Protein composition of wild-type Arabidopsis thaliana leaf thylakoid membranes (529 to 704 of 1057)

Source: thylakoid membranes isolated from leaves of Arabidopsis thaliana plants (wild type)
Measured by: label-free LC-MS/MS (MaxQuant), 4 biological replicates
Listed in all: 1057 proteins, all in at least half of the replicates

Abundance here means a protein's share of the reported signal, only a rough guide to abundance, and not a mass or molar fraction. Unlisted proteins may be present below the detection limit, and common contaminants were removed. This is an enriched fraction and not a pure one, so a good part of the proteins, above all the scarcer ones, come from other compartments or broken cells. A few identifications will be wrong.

gene	protein name	amount (ppm)	known location
At2g17972	Expressed protein	36	
PEX11D	Peroxisomal membrane protein 11D	36	peroxisome
rpoA	DNA-directed RNA polymerase subunit alpha	36	plastid and chloroplast
At3g53470	2,3-bisphosphoglycerate-independent phosphoglycerate mutase	36	
NDHV	DUF2996 family protein	35	
PPD2	PsbP domain-containing protein 2, chloroplastic	35	plastid and chloroplast
NHD1	Sodium/proton antiporter 1	35	plastid and chloroplast
At4g21105	At4g21108/At4g21108	35	
DIT1	Dicarboxylate transporter 1, chloroplastic	35	plastid and chloroplast
FKBP16-1	Peptidyl-prolyl cis-trans isomerase FKBP16-1, chloroplastic	35	plastid and chloroplast
LTA3	Dihydrolipoyllysine-residue acetyltransferase component 1 of pyruvate dehydrogenase complex, mitochondrial	34	mitochondrion
GDH1	Glutamate dehydrogenase 1	34	
SDH2-1/SDH2-2	Succinate dehydrogenase [ubiquinone] iron-sulfur subunit 1, mitochondrial	34	mitochondrion
MS1/MS2	5-methyltetrahydropteroyltriglutamate--homocysteine methyltransferase 1	34	cytoplasm and cytosol
At5g11770	NADH dehydrogenase [ubiquinone] iron-sulfur protein 7, mitochondrial	34	mitochondrion
PIP1-2	Aquaporin PIP1-2	33	cell membrane
HCF173	Protein HIGH CHLOROPHYLL FLUORESCENCE PHENOTYPE 173, chloroplastic	33	plastid and chloroplast
At1g42960	Inner membrane localized protein	33	
RPS27AC/RPS27AB/RPS27AA/…	Ubiquitin-ribosomal protein eS31x fusion protein	33	cytoplasm and nucleus
PUMP1	Mitochondrial uncoupling protein 1	33	mitochondrion
ALB4	ALBINO3-like protein 1, chloroplastic	33	plastid and chloroplast
At1g71480	At1g71480	32	
FRO1	NADH dehydrogenase [ubiquinone] iron-sulfur protein 4, mitochondrial	32	mitochondrion
PHB6	Prohibitin-6, mitochondrial	32	mitochondrion
PMDH1	Malate dehydrogenase 1, peroxisomal	32	peroxisome
GHS1	Ribosomal protein S21 family protein	32	
At4g24090	At4g24090	32	
At2g41040	Uncharacterized methyltransferase At2g41040, chloroplastic	32	plastid and chloroplast
PMD2	Peroxisomal and mitochondrial division factor 2	31	mitochondrion
FLN2	Fructokinase-like 2, chloroplastic	31	plastid and chloroplast
At1g28140	F3H9.20 protein	31	
At2g22230	3-hydroxyacyl-[acyl-carrier-protein] dehydratase	31	
STR4A	Rhodanese-like domain-containing protein 4A, chloroplastic	30	plastid and chloroplast
DIT2-1	Dicarboxylate transporter 2.1, chloroplastic	30	plastid and chloroplast
FAD6	Omega-6 fatty acid desaturase, chloroplastic	30	plastid and chloroplast
UCRQ-1/UCRQ-2	Cytochrome b-c1 complex subunit 8-1, mitochondrial	30	mitochondrion
At4g12830	AT4g12830/T20K18_180	30	
GRXS15	Monothiol glutaredoxin-S15, mitochondrial	29	mitochondrion
At4g26910	Dihydrolipoyllysine-residue succinyltransferase component of 2-oxoglutarate dehydrogenase complex 2, mitochondrial	29	mitochondrion
At5g03900	Uncharacterized protein At5g03900, chloroplastic	29	plastid and chloroplast
AAE15	Long-chain-fatty-acid--[acyl-carrier-protein] ligase AEE15, chloroplastic	29	plastid and chloroplast
MJC20.18	Uncharacterized protein At5g42070	29	
CYP19-3	Peptidyl-prolyl cis-trans isomerase CYP19-3	28	cytoplasm
QCR6-1	Cytochrome b-c1 complex subunit 6-1, mitochondrial	28	mitochondrion
MOD1	Enoyl-[acyl-carrier-protein] reductase [NADH], chloroplastic	28	plastid and chloroplast
At2g44870	Expressed protein	28	
TERC	Thylakoid membrane protein TERC, chloroplastic	28	plastid and chloroplast
QCR9	Cytochrome b-c1 complex subunit 9, mitochondrial	28	mitochondrion
DL4250W	At4g16450	28	
F27K19_190	Transmembrane protein	28	
MTG13.11	Low-density receptor-like protein	28	
At5g27290	At5g27290	27	
CCB4	Protein COFACTOR ASSEMBLY OF COMPLEX C SUBUNIT B CCB4, chloroplastic	27	plastid and chloroplast
RER5/RER6	Protein RETICULATA-RELATED 5, chloroplastic	27	plastid and chloroplast
ARF2-A/ARF1/ARF2-B	ADP-ribosylation factor 2-A	27	Golgi
ND5	NADH-ubiquinone oxidoreductase chain 5	27	mitochondrion
TOC159	Translocase of chloroplast 159, chloroplastic	27	plastid and chloroplast
GRF1/GRF8/GRF3/…	14-3-3-like protein GF14 chi	27	nucleus and cytoplasm
At2g27680	At2g27680/F15K20.22	27	
PAM68	Protein PAM68, chloroplastic	26	plastid and chloroplast
HSP70-7	Heat shock 70 kDa protein 7, chloroplastic	26	plastid and chloroplast
PTAC3	Plastid transcriptionally active 3	26	
F21O3.19	2Fe-2S ferredoxin-like superfamily protein	26	
At5g48790	AT5g48790/K24G6_12	26	
CLPP4	ATP-dependent Clp protease proteolytic subunit 4, chloroplastic	25	plastid and chloroplast
HXK2	Hexokinase-2	25	mitochondrion
GSH1	Glutamate--cysteine ligase, chloroplastic	25	plastid and chloroplast
SIR	Assimilatory sulfite reductase (ferredoxin), chloroplastic	25	plastid and chloroplast
AGT2	Alanine--glyoxylate aminotransferase 2 homolog 1, mitochondrial	25	mitochondrion
At1g71810	Uncharacterized aarF domain-containing protein kinase At1g71810, chloroplastic	25	plastid and chloroplast
At3g02730	Thioredoxin F1, chloroplastic	25	plastid and chloroplast
LTA2	Dihydrolipoyllysine-residue acetyltransferase component 4 of pyruvate dehydrogenase complex, chloroplastic	25	plastid and chloroplast
At5g05200	Uncharacterized aarF domain-containing protein kinase At5g05200, chloroplastic	24	plastid and chloroplast
MIC60	MICOS complex subunit MIC60, mitochondrial	24	mitochondrion
SDH6	Succinate dehydrogenase subunit 6, mitochondrial	24	mitochondrion
PSA3	Photosystem I assembly factor PSA3, chloroplastic	24	plastid and chloroplast
At1g44920	T12C22.21 protein	23	
MAH20.10	Ribosomal RNA small subunit methyltransferase J	23	
AIM1	Peroxisomal fatty acid beta-oxidation multifunctional protein AIM1	23	peroxisome
At2g36145	Expressed protein	23	
CP33C	At4g09040	23	
NIFS1	Cysteine desulfurase, mitochondrial	23	mitochondrion
At1g67350	At1g67350	23	
At2g35410	Putative chloroplast RNA binding protein	23	
FAD7	sn-2 acyl-lipid omega-3 desaturase (ferredoxin), chloroplastic	22	plastid and chloroplast
COX5B-2	Cytochrome c oxidase subunit 5b-2, mitochondrial	22	mitochondrion
VDAC4	Mitochondrial outer membrane protein porin 4	22	cell membrane and mitochondrion
ASP5	Aspartate aminotransferase, chloroplastic	22	plastid and chloroplast
SHM2	Serine hydroxymethyltransferase 2, mitochondrial	22	mitochondrion
At2g27290	At2g27290	22	
ndhT	NAD(P)H-quinone oxidoreductase subunit T, chloroplastic	22	plastid and chloroplast
RPT4A/RPT4B/RPT3/…	26S proteasome regulatory subunit 10B homolog A	22	cytoplasm and nucleus
RABH1B/RABH1D/RABH1E/…	Ras-related protein RABH1b	22	Golgi and cytoplasm
At1g52740/At4g13570/At2g38810/…	Probable histone H2A variant 3	21	nucleus and chromosome
KAS1	3-oxoacyl-[acyl-carrier-protein] synthase I, chloroplastic	21	plastid and chloroplast
GASA1	Gibberellin-regulated protein 1	21	secreted
At2g03140	Alpha/beta-Hydrolases superfamily protein	21	
At2g33220/MEE4	NADH dehydrogenase [ubiquinone] 1 alpha subcomplex subunit 13-B	21	mitochondrion
LIP2	Octanoyltransferase LIP2, mitochondrial	21	mitochondrion
At1g06690	Uncharacterized oxidoreductase At1g06690, chloroplastic	21	plastid and chloroplast
EIF4A1/TIF4A-3/TIF4A-2	Eukaryotic initiation factor 4A-1	21	cytoplasm
GLDH	L-galactono-1,4-lactone dehydrogenase, mitochondrial	21	mitochondrion
SAHH2/SAHH1	Adenosylhomocysteinase 2	21	
CCB3	Protein COFACTOR ASSEMBLY OF COMPLEX C SUBUNIT B CCB3, chloroplastic	20	plastid and chloroplast
APX6	Putative L-ascorbate peroxidase 6	20	
At1g54220	Dihydrolipoyllysine-residue acetyltransferase component 3 of pyruvate dehydrogenase complex, mitochondrial	20	mitochondrion
CTF2A	FAD/NAD(P)-binding oxidoreductase family protein	20	
CITRX	Thioredoxin-like protein CITRX, chloroplastic	20	plastid and chloroplast
MTG10.17	ATP-dependent Clp protease ATP-binding subunit	20	
RPS14B/RPS14A/RPS14C	Small ribosomal subunit protein uS11y	20	cytoplasm
ND1	NADH-ubiquinone oxidoreductase chain 1	19	mitochondrion
At2g35010	Thioredoxin O1, mitochondrial	19	mitochondrion
VHA-E1	V-type proton ATPase subunit E1	19	vacuole
LESV	Protein LIKE EARLY STARVATION, chloroplastic	19	plastid and chloroplast
TIC40	Protein TIC 40, chloroplastic	19	plastid and chloroplast
IIL1	3-isopropylmalate dehydratase large subunit, chloroplastic	19	plastid and chloroplast
RPI3	Probable ribose-5-phosphate isomerase 3, chloroplastic	19	plastid and chloroplast
ISU1	Iron-sulfur cluster assembly protein 1	19	mitochondrion and cytoplasm
At1g24360	3-oxoacyl-[acyl-carrier-protein] reductase, chloroplastic	19	plastid and chloroplast
MAP1B	Methionine aminopeptidase 1B, chloroplastic	18	plastid and chloroplast
MRO11.7	GPI-anchored adhesin-like protein	18	
At4g11175	Translation initiation factor IF-1, chloroplastic	18	plastid and chloroplast
DJA6	Chaperone protein dnaJ A6, chloroplastic	18	plastid and chloroplast
At5g27560	DUF1995 domain protein, putative (DUF1995)	18	
rpoB	DNA-directed RNA polymerase subunit beta	18	plastid and chloroplast
ALAAT1	Alanine aminotransferase 1, mitochondrial	18	mitochondrion
rpoC1	DNA-directed RNA polymerase subunit beta'	18	plastid and chloroplast
RPE	Ribulose-5-phosphate-3-epimerase, chloroplastic	18	plastid and chloroplast
TATC	Sec-independent protein translocase protein TATC, chloroplastic	18	plastid and chloroplast
APS1/APS3	ATP sulfurylase 1, chloroplastic	17	plastid and chloroplast
GSA1	Glutamate-1-semialdehyde 2,1-aminomutase 1, chloroplastic	17	plastid and chloroplast
PYRD	Dihydroorotate dehydrogenase (quinone), mitochondrial	17	mitochondrion
RPS18A	Small ribosomal subunit protein uS13z/uS13y/uS13x	17	cytoplasm
At3g25805	Transmembrane protein	17	
accD	Acetyl-coenzyme A carboxylase carboxyl transferase subunit beta, chloroplastic	17	plastid and chloroplast
MXC17.8	AT5g24690/MXC17_8	17	
TIM10	Mitochondrial import inner membrane translocase subunit TIM10	17	mitochondrion
CYC1-1	Cytochrome c1 1, heme protein, mitochondrial	17	mitochondrion
RNJ	Ribonuclease J	17	plastid and chloroplast
TUBA3/TUBA5	Tubulin alpha-3 chain	17	cytoplasm and cytoskeleton
At1g79010/At1g16700	NADH dehydrogenase [ubiquinone] iron-sulfur protein 8-A, mitochondrial	16	mitochondrion
CCS1	Cytochrome c biogenesis protein CCS1, chloroplastic	16	plastid and chloroplast
CURT1D	Protein CURVATURE THYLAKOID 1D, chloroplastic	16	plastid and chloroplast
DEGP5	Protease Do-like 5, chloroplastic	16	plastid and chloroplast
SLP1	SPFH/Band 7/PHB domain-containing membrane-associated protein family	16	
PDH-E1 ALPHA	Pyruvate dehydrogenase E1 component subunit alpha-3, chloroplastic	16	plastid and chloroplast
ADNT1	Mitochondrial adenine nucleotide transporter ADNT1	16	mitochondrion
MORF2	Multiple organellar RNA editing factor 2, chloroplastic	16	plastid and chloroplast
F29G20.19	At1g22850/F29G20_19	16	
At3g10130	Heme-binding-like protein At3g10130, chloroplastic	16	plastid and chloroplast
CCB2	Protein COFACTOR ASSEMBLY OF COMPLEX C SUBUNIT B CCB2, chloroplastic	16	plastid and chloroplast
METK3/METK4/SAM1/…	S-adenosylmethionine synthase 3	16	cytoplasm
rpoC2	DNA-directed RNA polymerase subunit beta''	16	plastid and chloroplast
TIG	Trigger factor-like protein TIG, Chloroplastic	15	plastid and chloroplast
DHS2	Phospho-2-dehydro-3-deoxyheptonate aldolase 2, chloroplastic	15	plastid and chloroplast
FLN1	Fructokinase-like 1, chloroplastic	15	plastid and chloroplast
RPSaA/RPSaB	Small ribosomal subunit protein uS2z	15	cytoplasm
At4g20750	NAD(P)-binding Rossmann-fold superfamily protein	15	
CP33	RNA-binding protein CP33, chloroplastic	15	plastid and chloroplast
PAP11	Probable plastid-lipid-associated protein 11, chloroplastic	15	plastid and chloroplast
F26O13.150	AT3g51510/F26O13_150	15	
RPL18B/RPL18C	Large ribosomal subunit protein eL18y	15	cytoplasm
PTAC5	Protein disulfide isomerase pTAC5, chloroplastic	15	plastid and chloroplast
PES1	Phytyl ester synthase 1, chloroplastic	15	plastid and chloroplast
At2g45180	At2g45180	15	
At4g22485	Bifunctional inhibitor/lipid-transfer protein/seed storage 2S albumin superfamily protein	15	
T3M22.5	Metallo-hydrolase/oxidoreductase superfamily protein	15	
SECE1	Preprotein translocase subunit SECE1	15	plastid and chloroplast
TIM9	Mitochondrial import inner membrane translocase subunit TIM9	15	mitochondrion
CAO	Chlorophyllide a oxygenase, chloroplastic	15	plastid and chloroplast
SAMC1	S-adenosylmethionine carrier 1, chloroplastic/mitochondrial	15	mitochondrion and plastid
TRA2	Aldolase-type TIM barrel family protein	15	
At2g21530	At2g21530	15	
VHA-G1	V-type proton ATPase subunit G1	15	cell membrane and vacuole
CHLI1/CHLI2	Magnesium-chelatase subunit ChlI-1, chloroplastic	14	plastid and chloroplast
Z-ISO	15-cis-zeta-carotene isomerase, chloroplastic	14	plastid and chloroplast